== Peptide chain release factor 1, mitochondrial (MTRF1), Homo sapiens ==

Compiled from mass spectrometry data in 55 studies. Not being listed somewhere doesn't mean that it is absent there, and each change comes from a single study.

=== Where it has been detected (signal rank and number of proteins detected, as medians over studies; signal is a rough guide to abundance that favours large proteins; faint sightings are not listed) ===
• WM239A cells: rank 1000 of 7200 (1 study)
• HEK293T cells (Homo sapiens with Severe acute respiratory syndrome coronavirus 2): rank 1800 of 5200 (1 study)
• skull bone marrow: rank 1700 of 4300 (1 study)
• vertebra: rank 2600 of 5700 (1 study)
• skull: rank 2500 of 5100 (1 study)
• AsPC-1 cells: rank 3200 of 6700 (1 study)
• vertebra bone marrow: rank 3000 of 5400 (1 study)
• LS1034 cells: rank 3700 of 7900 (1 study)
• right atrium: rank 3100 of 5300 (1 study)
• colorectal cancer organoids: rank 3600 of 6300 (2 studies, 2900 to 4300)
• left ventricle: rank 3600 of 6100 (2 studies, 3000 to 4200)
• left atrium: rank 3400 of 5300 (1 study)
• cerebral organoids: rank 3800 of 6100 (1 study)
• Ramos cells: rank 3900 of 6600 (1 study)
• SW1463 cells: rank 4600 of 8600 (1 study)
• pelvis bone marrow: rank 3800 of 5500 (1 study)
• Jurkat cells: rank 4400 of 7500 (1 study)
• induced pluripotent stem cells: rank 4600 of 8000 (3 studies, 2800 to 6100)
• patient-derived tumoroids: rank 4200 of 6600 (1 study)
• HepG2 cells: rank 4600 of 7800 (7 studies, 2400 to 5400)
• HCT116 cells: rank 4800 of 8400 (2 studies, 2500 to 7100)
• KM12SM cells: rank 4400 of 6700 (1 study)
• proximal tubular epithelial cells: rank 4300 of 6400 (1 study)
• K562 cells: rank 4800 of 8000 (2 studies, 4600 to 5100)
• RC-K8 cells: rank 4900 of 7800 (1 study)
• H441 cells: rank 4800 of 7600 (1 study)
• Flp-In T-REx 293 cells: rank 5100 of 8300 (1 study)
• HT-1080 cells: rank 5200 of 8900 (1 study)
• HEK293T cells: rank 4700 of 7000 (2 studies, 3500 to 5800)
• KM12C cells: rank 4600 of 6800 (1 study)
• CD4+ T cells: rank 4900 of 7700 (1 study)
• SU.86.86 cells: rank 5400 of 7900 (1 study)
• HEK293 cells: rank 6000 of 9800 (2 studies, 5500 to 6500)
• SW480 cells: rank 5600 of 8500 (1 study)
• A549 cells (Homo sapiens with Influenza A virus): rank 5600 of 8600 (1 study)
• HMy2.C1R cells: rank 5400 of 7700 (1 study)
• embryoid bodies: rank 6000 of 9500 (1 study)
• PSN1 cells: rank 5900 of 8900 (1 study)
• iPSC-derived cardiomyocytes: rank 6600 of 11000 (1 study)
• 1321N1 cells: rank 6600 of 11000 (1 study)
• LS180 cells: rank 7300 of 11000 (1 study)
• Huh7 cells: rank 7300 of 11000 (1 study)
• MDA-MB-468 cells: rank 7500 of 11000 (1 study)

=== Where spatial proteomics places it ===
• mitochondrion: NCI-H1975 cells, NCI-H2009 cells, Flp-In 293 cells, HEK293 cells
• nucleus (UniProt gives mitochondrion): NCI-H1568 cells, NCI-H727 cells
• mitochondrial matrix: HCC827 cells, NCI-H322 cells

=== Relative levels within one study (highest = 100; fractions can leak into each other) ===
• TANOUE cells 100, MN-60 cells 69, A3 cells 49, ALL-PO cells 47, down to SEM cells 25
• AsPC-1 cells 100, MIA PaCa-2 cells 31, HPAC cells 7, PANC-1 cells 3, down to SW1990 cells 3

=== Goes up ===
• primary B cells isolated from human peripheral blood and cultured; EBV infection (28 days) vs uninfected: 1.4× (n=3)
• embryoid bodies differentiated from human HS980 embryonic stem cells vs human HS980 embryonic stem cells; embryoid body differentiation vs undifferentiated stem cells: 1.4× (n=3)
• human HCT-116 colon cancer cells; CB093 (24 h) vs DMSO: 1.6× (n=4)
• human HEK293T cells; chronic heat stress 39 °C for 4 days vs 37 °C, wild type: 1.7× (n=3)
• human Ff-I01 iPSCs differentiated into hepatocyte-like cells in 2D culture; day 17 of differentiation vs day 0 iPSCs: 2.2× (n=2)
• human Ff-I01 iPSCs differentiated into hepatocyte-like cells in 2D culture; day 21 of differentiation vs day 0 iPSCs: 1.7× (n=3)
• human PaTu-8902 pancreatic cancer cells; 500 nM brequinar (7 days) vs DMSO: 1.4× (n=3)
• human PaTu-8902 pancreatic cancer cells; 5 uM brequinar (7 days) vs DMSO: 1.5× (n=3)
• human SH-SY5Y neuroblastoma cells; differentiation for 10 days vs undifferentiated, wild type: 2.6× (n=3)

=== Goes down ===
• human HT-1080 fibrosarcoma cells; elesclomol with CuCl2 vs vehicle (DMSO): 1.3× (n=3)
• human KOLF2.1J iPSCs differentiated into neurons in culture; day 7 of neuronal differentiation vs undifferentiated iPSCs: 2.6× (n=5)
• human KOLF2.1J iPSCs differentiated into neurons in culture; day 10 of neuronal differentiation vs undifferentiated iPSCs: 3.1× (n=5)
• human KOLF2.1J iPSCs differentiated into neurons in culture; day 14 of neuronal differentiation vs undifferentiated iPSCs: 3× (n=5)
• human KOLF2.1J iPSCs differentiated into neurons in culture; day 21 of neuronal differentiation vs undifferentiated iPSCs: 3.8× (n=5)
• human KOLF2.1J iPSCs differentiated into neurons in culture; day 28 of neuronal differentiation vs undifferentiated iPSCs: 4.7× (n=5)
• in vitro differentiated human SGBS adipocytes; 10 µM TBBPA vs DMSO (8 days): 2.1× (n=4)
• in vitro differentiated human SGBS adipocytes; 10 µM TCBPA vs DMSO (8 days): 1.8× (n=4)

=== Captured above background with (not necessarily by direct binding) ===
• streptavidin pull-downs of biotinylated proteins from mitochondria of human HEK293 Flp-In T-REx cells expressing BirA* fusions; GTPBP8-BirA* vs mitochondrial targeting sequence-BirA* control: 5.3× (n=3)
• streptavidin pull-downs of biotinylated proteins from mitochondria of human HEK293 Flp-In T-REx cells expressing BirA* fusions; GTPBP8 S124A-BirA* vs mitochondrial targeting sequence-BirA* control: 4.8× (n=3)
• streptavidin pull-downs of biotin-labelled proteins from human HEK293 cells expressing mitochondrial matrix-targeted APEX2; MTS-APEX2 labelling pull-down vs negative control: quantified only in MTS-APEX2 (n=3)

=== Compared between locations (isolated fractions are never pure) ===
• Homo sapiens; skull vs pelvis: 2.9× higher (n=15)